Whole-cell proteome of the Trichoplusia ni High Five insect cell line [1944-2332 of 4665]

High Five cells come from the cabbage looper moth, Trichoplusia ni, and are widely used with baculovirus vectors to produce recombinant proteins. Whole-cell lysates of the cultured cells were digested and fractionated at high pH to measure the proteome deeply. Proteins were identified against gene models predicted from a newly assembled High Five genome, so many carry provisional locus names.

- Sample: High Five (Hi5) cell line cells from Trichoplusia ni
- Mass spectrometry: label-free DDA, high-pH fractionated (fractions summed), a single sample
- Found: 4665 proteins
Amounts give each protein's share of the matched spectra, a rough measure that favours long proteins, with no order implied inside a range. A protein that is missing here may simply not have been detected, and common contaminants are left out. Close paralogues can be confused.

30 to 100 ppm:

| symbol | description |
| --- | --- |
| LOC113491735 | Peroxisomal targeting signal 1 receptor |
| LOC113491766 | Ankyrin repeat and MYND domain-containing protein 2 |
| LOC113491871 | protein kinase C |
| LOC113491881 | Small ribosomal subunit protein mS23 |
| LOC113491920 | Serine-threonine kinase receptor-associated protein |
| LOC113491982 | 26S proteasome non-ATPase regulatory subunit 10-like |
| LOC113491990 | NADH dehydrogenase [ubiquinone] 1 beta subcomplex subunit 10 |
| LOC113492111 | Protein shuttle craft |
| LOC113492142 | L-xylulose reductase-like |
| LOC113492176 | Poly(A)-specific ribonuclease PARN-like |
| LOC113492194 | methylated diphthine methylhydrolase |
| LOC113492238 | Epsin-1 |
| LOC113492242 | Large ribosomal subunit protein mL62 |
| LOC113492249 | Adrenodoxin-like |
| LOC113492258 | Uncharacterized protein LOC113492257 isoform X1 |
| LOC113492280 | Uncharacterized protein LOC113492280 |
| LOC113492311 | Titin homolog |
| LOC113492329 | myotrophin-like |
| LOC113492403 | 2-hydroxyacyl-CoA lyase |
| LOC113492452 | Uncharacterized protein LOC113492452 isoform X1 |
| LOC113492471 | Probable methyltransferase-like protein 15 homolog |
| LOC113492478 | Cleavage and polyadenylation specificity factor subunit 2 |
| LOC113492483 | Transmembrane emp24 domain-containing protein bai isoform X1 |
| LOC113492486 | Arginyl-tRNA--protein transferase 1 |
| LOC113492504 | Protein-associating with the carboxyl-terminal domain of ezrin |
| LOC113492519 | Torsin-1A |
| LOC113492526 | Exosome complex component RRP4 |
| LOC113492555 | Beta-1,4-glucuronyltransferase 1 |
| LOC113492580 | Cytochrome b5 reductase 4 isoform X1 |
| LOC113492586 | Leucine-rich repeat-containing protein 57-like |
| LOC113492609 | FAS-associated factor 2-B isoform X1 |
| LOC113492652 | Matrix metalloproteinase-14 isoform X1 |
| LOC113492663 | Uncharacterized protein LOC113492663 |
| LOC113492674 | Bystin |
| LOC113492728 | Beta-catenin-like protein 1 |
| LOC113492823 | YTH domain-containing family protein 3 isoform X1 |
| LOC113492826 | Myotubularin-related protein 9 |
| LOC113492846 | Prostatic acid phosphatase-like isoform X1 |
| LOC113492866 | Pre-mRNA 3' end processing protein WDR33-like isoform X1 |
| LOC113492873 | DNA polymerase |
| LOC113492908 | Phospholipid phosphatase 6 isoform X1 |
| LOC113493053 | Glypican-6 |
| LOC113493085 | G2/mitotic-specific cyclin-B3 isoform X1 |
| LOC113493121 | Leucine-rich repeat and immunoglobulin-like domain-containing nogo receptor-interacting protein 2 isoform X2 |
| LOC113493148 | ATP synthase mitochondrial F1 complex assembly factor 1 |
| LOC113493152 | Branchpoint-bridging protein |
| LOC113493160 | type I protein arginine methyltransferase |
| LOC113493170 | Glycerol-3-phosphate dehydrogenase |
| LOC113493277 | Phosphorylase b kinase regulatory subunit |
| LOC113493278 | DNA topoisomerase I |
| LOC113493328 | Large ribosomal subunit protein uL10m |
| LOC113493356 | 1-phosphatidylinositol 4-kinase |
| LOC113493363 | peptidylprolyl isomerase |
| LOC113493375 | Cadherin-87A |
| LOC113493410 | tRNA (guanine(10)-N(2))-methyltransferase TRMT11 |
| LOC113493412 | Esterase AGAP003155 |
| LOC113493465 | Carbonyl reductase |
| LOC113493474 | tRNA(His) guanylyltransferase |
| LOC113493529 | Pseudouridine-metabolizing bifunctional protein C1861.05 |
| LOC113493546 | RE1-silencing transcription factor-like isoform X4 |
| LOC113493563 | Soluble interferon alpha/beta receptor OPG204 |
| LOC113493695 | Nitric oxide-associated protein 1 |
| LOC113493706 | Nascent polypeptide-associated complex subunit alpha, muscle-specific form |
| LOC113493724 | Cytochrome c oxidase subunit 4 |
| LOC113493788 | AP-3 complex subunit beta |
| LOC113493789 | Monocarboxylate transporter 14-like |
| LOC113493798 | Conserved oligomeric Golgi complex subunit 5 |
| LOC113493802 | Glycosylated lysosomal membrane protein A-like |
| LOC113493804 | FAM172 family protein homolog CG10038 |
| LOC113493833 | Organic cation transporter protein-like |
| LOC113493846 | NADH dehydrogenase [ubiquinone] 1 alpha subcomplex subunit 13 |
| LOC113493921 | non-specific serine/threonine protein kinase |
| LOC113493965 | Uncharacterized protein LOC113493965 |
| LOC113494010 | Ankyrin repeat domain-containing protein 11 isoform X1 |
| LOC113494016 | Acetyl-coenzyme A synthetase |
| LOC113494111 | Protein CASC3 |
| LOC113494127 | Very-long-chain 3-oxoacyl-CoA reductase |
| LOC113494160 | Nuclear inhibitor of protein phosphatase 1 |
| LOC113494257 | Dysbindin domain-containing protein 1 |
| LOC113494268 | Mitochondrial import inner membrane translocase subunit Tim23 |
| LOC113494278 | Guanine nucleotide-binding protein G(s) subunit alpha |
| LOC113494282 | Zinc finger protein ubi-d4 isoform X3 |
| LOC113494320 | Heparan-alpha-glucosaminide N-acetyltransferase-like |
| LOC113494462 | ATP-dependent RNA helicase |
| LOC113494488 | Large ribosomal subunit protein uL30m |
| LOC113494505 | Cell division control protein 45 homolog |
| LOC113494533 | Retinol dehydrogenase 14-like |
| LOC113494603 | Multivesicular body subunit 12A |
| LOC113494629 | Innexin |
| LOC113494690 | Caskin-2 isoform X1 |
| LOC113494738 | Nucleolar protein 12 |
| LOC113494741 | Axin |
| LOC113494753 | Cytosolic Fe-S cluster assembly factor NUBP2 homolog |
| LOC113494793 | cAMP-dependent protein kinase type II regulatory subunit |
| LOC113494801 | Cyclin-Q |
| LOC113494845 | Baculoviral IAP repeat-containing protein 5 |
| LOC113494864 | Prominin-like protein |
| LOC113494874 | Coiled-coil domain-containing protein 137 isoform X1 |
| LOC113494939 | Charged multivesicular body protein 3 |
| LOC113495005 | Glutamyl-tRNA(Gln) amidotransferase subunit A, mitochondrial |
| LOC113495041 | Uncharacterized protein LOC113495041 isoform X1 |
| LOC113495061 | Uncharacterized protein LOC113495061 isoform X1 |
| LOC113495062 | Kelch-like protein diablo |
| LOC113495324 | Exocyst complex component Sec8 |
| LOC113495333 | Carboxylic ester hydrolase |
| LOC113495375 | Uncharacterized protein LOC113495375 |
| LOC113495479 | Holocytochrome c-type synthase |
| LOC113495575 | Ribosome-recycling factor, mitochondrial |
| LOC113495667 | L-galactose dehydrogenase-like |
| LOC113495714 | Ferric-chelate reductase 1 homolog |
| LOC113495723 | Leukocyte receptor cluster member 8 homolog |
| LOC113495814 | Protein ecdysoneless |
| LOC113495825 | Mitochondrial genome maintenance exonuclease 1 |
| LOC113495849 | Adenine phosphoribosyltransferase |
| LOC113495957 | Beta-parvin |
| LOC113495965 | dual-specificity kinase |
| LOC113496043 | Mucin-5AC-like |
| LOC113496121 | Glutamine synthetase |
| LOC113496123 | Protein zer-1 homolog |
| LOC113496175 | acid phosphatase |
| LOC113496176 | Mucin-5AC-like isoform X1 |
| LOC113496187 | Connectin-like |
| LOC113496210 | UDP-glucuronosyltransferase |
| LOC113496220 | Calcineurin subunit B type 2 |
| LOC113496304 | Ankyrin repeat domain-containing protein 49 |
| LOC113496321 | Uncharacterized protein LOC113496321 |
| LOC113496351 | Protein wings apart-like isoform X1 |
| LOC113496384 | 2-(3-amino-3-carboxypropyl)histidine synthase subunit 1 |
| LOC113496405 | Semaphorin-1A-like |
| LOC113496471 | Trafficking protein particle complex subunit 8 |
| LOC113496482 | DNA ligase |
| LOC113496489 | Annexin A7-like |
| LOC113496500 | Replication termination factor 2 |
| LOC113496510 | Nucleoporin NUP188 homolog |
| LOC113496555 | Vesicle transport protein |
| LOC113496595 | PAS domain-containing serine/threonine-protein kinase-like |
| LOC113496715 | G2/mitotic-specific cyclin-B1 |
| LOC113496825 | Thioredoxin, mitochondrial |
| LOC113496832 | glutamate dehydrogenase |
| LOC113496872 | WW domain-binding protein 2 |
| LOC113496889 | very-long-chain enoyl-CoA reductase |
| LOC113496908 | Splicing factor 3B subunit 6 |
| LOC113497022 | Uncharacterized protein LOC113497022 |
| LOC113497126 | serine C-palmitoyltransferase |
| LOC113497134 | ATP-binding cassette sub-family G member 1 |
| LOC113497177 | Dentin sialophosphoprotein |
| LOC113497229 | DnaJ homolog subfamily C member 10 |
| LOC113497252 | DNA repair endonuclease XPF |
| LOC113497265 | Tyrosine-protein kinase |
| LOC113497280 | Mesoderm induction early response protein 1 |
| LOC113497328 | Zinc finger protein 277 |
| LOC113497342 | ABC-type glutathione-S-conjugate transporter |
| LOC113497378 | Transcription factor AP-4 |
| LOC113497455 | Protein croquemort-like |
| LOC113497499 | Hemolin |
| LOC113497550 | TBC1 domain family member 23 |
| LOC113497609 | rRNA-processing protein FCF1 homolog |
| LOC113497614 | NADH dehydrogenase [ubiquinone] 1 subunit C2 |
| LOC113497656 | Insulin receptor substrate 1 |
| LOC113497783 | ATPase family AAA domain-containing protein 1-like isoform X1 |
| LOC113497805 | Protein dpy-30 homolog |
| LOC113497892 | NADH dehydrogenase [ubiquinone] flavoprotein 2, mitochondrial-like |
| LOC113497899 | Ribosomal protein S6 kinase |
| LOC113497901 | CAAX prenyl protease |
| LOC113497934 | carbonyl reductase (NADPH) |
| LOC113497949 | Dihydroorotate dehydrogenase (quinone), mitochondrial |
| LOC113497983 | Nuclear receptor-binding factor 2-like |
| LOC113498087 | Activating transcription factor 7-interacting protein 1 |
| LOC113498104 | Cytosolic Fe-S cluster assembly factor NUBP1 homolog |
| LOC113498160 | Cytochrome c1, heme protein, mitochondrial |
| LOC113498179 | Cation-transporting ATPase |
| LOC113498184 | non-specific serine/threonine protein kinase |
| LOC113498292 | Cohesin subunit SA-1 isoform X1 |
| LOC113498297 | CREB3 regulatory factor-like |
| LOC113498302 | Proteasome assembly chaperone 1 |
| LOC113498437 | Reticulon-4-interacting protein 1, mitochondrial |
| LOC113498462 | pyridoxal 5'-phosphate synthase |
| LOC113498484 | Myosin-IA |
| LOC113498665 | Protein phosphatase 1 regulatory subunit 21 |
| LOC113498745 | glutaryl-CoA dehydrogenase (ETF) |
| LOC113498795 | RNA-binding protein 26 |
| LOC113498820 | E3 ubiquitin-protein ligase |
| LOC113498919 | N-terminal kinase-like protein |
| LOC113498920 | Neurochondrin homolog |
| LOC113498921 | DNA polymerase alpha subunit B |
| LOC113498927 | Transforming acidic coiled-coil-containing protein 3-like |
| LOC113498958 | Replication protein A 32 kDa subunit-like |
| LOC113499062 | P-type Cu(+) transporter |
| LOC113499065 | Histone-lysine N-methyltransferase PRDM9-like |
| LOC113499066 | Protein dj-1beta-like |
| LOC113499081 | ATP-binding cassette sub-family B member 6 |
| LOC113499093 | Helicase SKI2W |
| LOC113499151 | UPF0518 protein GF15501 isoform X1 |
| LOC113499204 | Aurora kinase |
| LOC113499216 | Serine/arginine repetitive matrix protein 1-like |
| LOC113499227 | Trafficking protein particle complex subunit 10 |
| LOC113499248 | COMM domain-containing protein 4 isoform X1 |
| LOC113499259 | Another transcription unit protein |
| LOC113499275 | Heme oxygenase |
| LOC113499310 | 3-hydroxyacyl-CoA dehydrogenase type-2 |
| LOC113499321 | Uncharacterized protein LOC113499321 |
| LOC113499337 | Cell division cycle and apoptosis regulator protein 1 |
| LOC113499369 | PIN2/TERF1-interacting telomerase inhibitor 1-like |
| LOC113499402 | Uncharacterized protein LOC113499402 |
| LOC113499470 | Uncharacterized protein LOC113499470 |
| LOC113499514 | Myosin-11-like isoform X1 |
| LOC113499528 | Uncharacterized protein LOC113499528 isoform X1 |
| LOC113499542 | tRNA (adenine(58)-N(1))-methyltransferase catalytic subunit TRMT61A |
| LOC113499599 | Uncharacterized protein LOC113499599 |
| LOC113499803 | coproporphyrinogen oxidase |
| LOC113499893 | Vacuolar-sorting protein SNF8 |
| LOC113499909 | Tetratricopeptide repeat protein 5-like |
| LOC113499985 | Proteasome subunit alpha type |
| LOC113499988 | Bifunctional coenzyme A synthase |
| LOC113500002 | phosphatidylinositol-3,5-bisphosphate 3-phosphatase |
| LOC113500278 | 2-oxoisovalerate dehydrogenase subunit alpha |
| LOC113500546 | Ubiquitin thioesterase OTU |
| LOC113500604 | Tetratricopeptide repeat protein 21B-like |
| LOC113500625 | ADAM10 endopeptidase |
| LOC113500661 | Uncharacterized protein LOC113500661 isoform X1 |
| LOC113500690 | Inositol polyphosphate 1-phosphatase |
| LOC113500755 | DNA polymerase |
| LOC113500758 | UPF0415 protein C7orf25 homolog |
| LOC113500848 | Calcium-binding mitochondrial carrier protein Aralar1 isoform X1 |
| LOC113500941 | Transcription elongation factor |
| LOC113501001 | tRNA-dihydrouridine(47) synthase |
| LOC113501011 | Katanin p80 WD40 repeat-containing subunit B1 |
| LOC113501095 | Uncharacterized protein LOC113501095 isoform X1 |
| LOC113501133 | ethanolamine-phosphate cytidylyltransferase |
| LOC113501159 | Protein muscleblind isoform X1 |
| LOC113501174 | Supervillin-like |
| LOC113501230 | peptide-methionine (S)-S-oxide reductase |
| LOC113501262 | DNA replication factor Cdt1 |
| LOC113501306 | Protoporphyrinogen oxidase |
| LOC113501462 | Uncharacterized protein LOC113501462 isoform X1 |
| LOC113501471 | WD repeat-containing protein 55 homolog |
| LOC113501473 | Actin-related protein 2/3 complex subunit 5 |
| LOC113501492 | Late secretory pathway protein AVL9 homolog |
| LOC113501537 | Ubiquitin carboxyl-terminal hydrolase |
| LOC113501551 | Chromobox protein homolog 5-like |
| LOC113501668 | non-specific serine/threonine protein kinase |
| LOC113501719 | RNA 3'-terminal phosphate cyclase-like protein |
| LOC113501737 | 6-phosphofructo-2-kinase/fructose-2, 6-bisphosphatase isoform X1 |
| LOC113501766 | peptidylamidoglycolate lyase |
| LOC113501787 | Partner of Y14 and mago |
| LOC113501841 | UPF0489 protein C5orf22 homolog |
| LOC113501861 | Uncharacterized protein LOC113501861 isoform X1 |
| LOC113501879 | Low molecular weight phosphotyrosine protein phosphatase |
| LOC113501895 | Bifunctional arginine demethylase and lysyl-hydroxylase PSR |
| LOC113501967 | Uncharacterized protein LOC113501967 |
| LOC113502135 | Protein tyrosine phosphatase type IVA 2 |
| LOC113502148 | Arginine-glutamic acid dipeptide repeats protein |
| LOC113502165 | Trans-1,2-dihydrobenzene-1,2-diol dehydrogenase |
| LOC113502384 | ATP-binding cassette sub-family D member 3 |
| LOC113502409 | Actin-associated protein FAM107A |
| LOC113502539 | 1-acyl-sn-glycerol-3-phosphate acyltransferase gamma-like |
| LOC113502570 | Hemocyte protein-glutamine gamma-glutamyltransferase-like |
| LOC113502797 | NADH dehydrogenase [ubiquinone] 1 alpha subcomplex subunit 7 |
| LOC113502834 | Exocyst complex component 8 |
| LOC113502887 | Esterase B1-like |
| LOC113502958 | Transmembrane emp24 domain-containing protein 2 |
| LOC113502990 | Glutathione S-transferase 1-like |
| LOC113502996 | peptidyl-tRNA hydrolase |
| LOC113503017 | Glucosylceramidase |
| LOC113503033 | phosphorylase kinase |
| LOC113503049 | Golgi SNAP receptor complex member 1 |
| LOC113503121 | PHD finger protein 12 |
| LOC113503122 | Uncharacterized protein LOC113503122 |
| LOC113503212 | Actin cytoskeleton-regulatory complex protein PAN1-like isoform X1 |
| LOC113503224 | Vanin-like protein 3 |
| LOC113503276 | ubiquitinyl hydrolase 1 |
| LOC113503349 | Conserved oligomeric Golgi complex subunit 1 |
| LOC113503375 | Unconventional myosin-IXa-like isoform X1 |
| LOC113503395 | Microfibrillar-associated protein 1 |
| LOC113503410 | Large ribosomal subunit protein uL23m |
| LOC113503506 | Mitochondrial import inner membrane translocase subunit TIM50 |
| LOC113503518 | Mitochondrial inner membrane protein OXA1L |
| LOC113503531 | WD repeat-containing protein 61 isoform X1 |
| LOC113503548 | Chromatin assembly factor 1 subunit A-like |
| LOC113503592 | G kinase-anchoring protein 1-like |
| LOC113503611 | 39S ribosomal protein L2, mitochondrial |
| LOC113503669 | Serine/threonine-protein kinase receptor |
| LOC113503672 | Transcription initiation factor TFIID subunit 9 |
| LOC113503760 | Protein disabled-like isoform X1 |
| LOC113503773 | Protein maelstrom homolog |
| LOC113503914 | Large ribosomal subunit protein mL49 |
| LOC113503926 | Anaphase-promoting complex subunit 1 |
| LOC113504102 | Uncharacterized protein LOC113504102 |
| LOC113504120 | NADH dehydrogenase [ubiquinone] 1 alpha subcomplex subunit 12 |
| LOC113504252 | Bromodomain adjacent to zinc finger domain protein 2B-like isoform X1 |
| LOC113504291 | Protein furry isoform X1 |
| LOC113504319 | Paired amphipathic helix protein Sin3b |
| LOC113504329 | Uncharacterized protein LOC113504329 |
| LOC113504343 | NAD(+) kinase |
| LOC113504409 | Pre-mRNA-processing factor 19 |
| LOC113504424 | Methylosome protein 50-like |
| LOC113504495 | Peflin isoform X1 |
| LOC113504542 | FACT complex subunit |
| LOC113504571 | Uncharacterized protein LOC113504571 |
| LOC113504597 | Vesicle transport protein SEC20 |
| LOC113504604 | Serine hydrolase-like protein |
| LOC113504605 | tRNA (guanine(9)-N(1))-methyltransferase |
| LOC113504683 | Helicase domino |
| LOC113504704 | Luciferin 4-monooxygenase |
| LOC113504705 | 4-coumarate--CoA ligase 1-like |
| LOC113504835 | Uncharacterized protein LOC113504835 isoform X1 |
| LOC113504861 | 28S ribosomal protein S17, mitochondrial |
| LOC113504872 | Deoxyribonuclease TATDN1 |
| LOC113504882 | DNA-directed RNA polymerases I and III subunit RPAC1 |
| LOC113504893 | Polyglutamine-binding protein 1 |
| LOC113504899 | Protein PRRC1-like isoform X1 |
| LOC113504911 | Protein-lysine N-methyltransferase LOC113504911 |
| LOC113504948 | 39S ribosomal protein L13, mitochondrial |
| LOC113505023 | Protein SEC13 homolog |
| LOC113505106 | Uncharacterized protein LOC113505106 |
| LOC113505138 | deubiquitinase DESI2-like |
| LOC113505173 | 60S ribosome subunit biogenesis protein NIP7 homolog |
| LOC113505176 | Uncharacterized protein LOC113505176 |
| LOC113505205 | Uncharacterized protein LOC113505205 |
| LOC113505284 | Sidoreflexin |
| LOC113505290 | Splicing factor Cactin |
| LOC113505298 | Uncharacterized protein LOC113498760 |
| LOC113505366 | Delta(14)-sterol reductase |
| LOC113505374 | Monocarboxylate transporter 12 isoform X1 |
| LOC113505478 | Uncharacterized protein LOC113505478 |
| LOC113505497 | Uncharacterized protein LOC113505497 isoform X1 |
| LOC113505583 | Metal transporter CNNM4-like |
| LOC113505597 | Chitinase domain-containing protein 1 |
| LOC113505716 | Uncharacterized protein LOC113505716 |
| LOC113505718 | Bromodomain and WD repeat-containing protein 3 |
| LOC113505783 | Vacuolar protein sorting-associated protein 16 homolog |
| LOC113505807 | Formin-binding protein 4-like |
| LOC113505914 | Exocyst complex component 1 |
| LOC113505931 | INO80 complex subunit B |
| LOC113505932 | Splicing factor, arginine/serine-rich 15 isoform X1 |
| LOC113506057 | DNA-directed RNA polymerase subunit beta |
| LOC113506120 | Nuclear cap-binding protein subunit 3 |
| LOC113506206 | Actin cytoskeleton-regulatory complex protein pan-1-like |
| LOC113506323 | Endoribonuclease Dicer-like |
| LOC113506418 | zinc finger protein 800-like |
| LOC113506419 | Signal peptidase complex catalytic subunit SEC11 |
| LOC113506420 | NEDD8-activating enzyme E1 catalytic subunit |
| LOC113506467 | Dystrophin-like |
| LOC113506549 | Alpha-tocopherol transfer protein-like |
| LOC113506776 | RNA-binding protein 25 |
| LOC113506938 | Mitotic checkpoint protein BUB3 |
| LOC113506944 | Translin-associated protein X-like |
| LOC113506992 | UPF0505 protein C16orf62 isoform X1 |
| LOC113507081 | Membrane-associated progesterone receptor component 2-like |
| LOC113507292 | Adenosine deaminase-like protein |
| LOC113507341 | myosin-VIIa-like |
| LOC113507543 | Protein NDUFAF4 homolog |
| LOC113507589 | Puff-specific protein Bx42 |
| LOC113507635 | NADH dehydrogenase [ubiquinone] 1 beta subcomplex subunit 5, mitochondrial |
| LOC113507639 | Ubiquitin-protein ligase E3A |
| LOC113507670 | Probable cGMP 3',5'-cyclic phosphodiesterase subunit delta |
| LOC113507680 | Eukaryotic translation initiation factor 5B |
| LOC113507682 | probable ribonuclease ZC3H12D |
| LOC113507688 | Ankyrin repeat domain-containing protein 13C |
| LOC113507692 | E3 ubiquitin-protein ligase |
| LOC113507836 | E3 ubiquitin-protein transferase RMND5B-like |
| LOC113507882 | Polyhomeotic-proximal chromatin protein-like isoform X1 |
| LOC113507912 | Pyridine nucleotide-disulfide oxidoreductase domain-containing protein 1 |
| LOC113508106 | 2',5'-phosphodiesterase 12 |
| LOC113508107 | Serine/threonine-protein kinase PRP4 homolog |
| LOC113508191 | Synembryn-A isoform X1 |
| LOC113508201 | Glycine N-methyltransferase |
| LOC113508294 | Uncharacterized protein LOC113508294 isoform X1 |
| LOC113508323 | ethanolamine kinase |
| LOC113508329 | FAST kinase domain-containing protein 5, mitochondrial |
| LOC113508393 | Uncharacterized protein LOC113508393 isoform X1 |
| LOC113508396 | Probable Ufm1-specific protease 2 |
| LOC113508408 | Uncharacterized protein LOC113508408 isoform X1 |
| LOC113508412 | Proteasome maturation protein |
| LOC113508424 | Uncharacterized protein LOC113508424 isoform X1 |
| LOC113508434 | TIP41-like protein |
| LOC113508486 | Liprin-beta-1 isoform X1 |
| LOC113508548 | Calnexin |
| LOC113508568 | protein-tyrosine-phosphatase |
| LOC113508584 | Dolichyl-phosphate beta-glucosyltransferase |
| LOC113508705 | RING-type E3 ubiquitin transferase |
| LOC113508721 | (E3-independent) E2 ubiquitin-conjugating enzyme |
| LOC113508757 | Serine/arginine repetitive matrix protein 2 isoform X2 |
| LOC113508782 | PHD finger protein rhinoceros |
| LOC113508804 | Protein KIAA0100 |
| LOC113508878 | Glutathione S-transferase C-terminal domain-containing protein homolog |
| LOC113508929 | Oxysterol-binding protein |
| LOC113508936 | Endoribonuclease Dcr-1-like |
| LOC113508955 | Uncharacterized protein LOC113508955 |